# E3 ubiquitin-protein ligase listerin (LTN1) in Sus scrofa

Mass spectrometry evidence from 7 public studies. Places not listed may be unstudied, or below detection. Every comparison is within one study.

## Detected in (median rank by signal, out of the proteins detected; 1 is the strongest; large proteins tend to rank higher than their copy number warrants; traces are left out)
- cerebral cortex: #440 of 4600 (1 study)
- pancreas: #2800 of 6500 (2 studies, 2500 to 3200)
- pancreatic ductal organoids: #3600 of 8300 (1 study)
- liver: #3600 of 5600 (1 study)
- anterior pituitary cells: #4100 of 6400 (1 study)
- lung: #4300 of 6100 (1 study)